**Homo sapiens NR1D1 Nuclear receptor subfamily 1 group D member 1 [P20393]**

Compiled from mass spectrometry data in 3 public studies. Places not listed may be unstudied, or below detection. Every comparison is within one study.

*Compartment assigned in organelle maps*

  nucleus	NCI-H2009 cells

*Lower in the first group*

  cultured human cells | covalent PIN1 inhibitor CL41 vs DMSO | 1.6x (n=2)
  cultured human cells | covalent PIN1 inhibitor CL71 vs DMSO | 1.3x (n=2)

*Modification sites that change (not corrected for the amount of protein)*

  S23 phosphorylation (P20393): human ML-1 cells | 10% serum (10 min) vs untreated | 1.9x lower (n=4)
  S280 phosphorylation (P20393): human DLD-1 cells | 10% serum (10 min) vs untreated | 2.4x lower (n=4)
  S280 phosphorylation (P20393): human HaCaT cells | 10% serum (10 min) vs untreated | 11x lower (n=4)
  S280 phosphorylation (P20393): human ML-1 cells | 10% serum (10 min) vs untreated | 1.9x lower (n=4)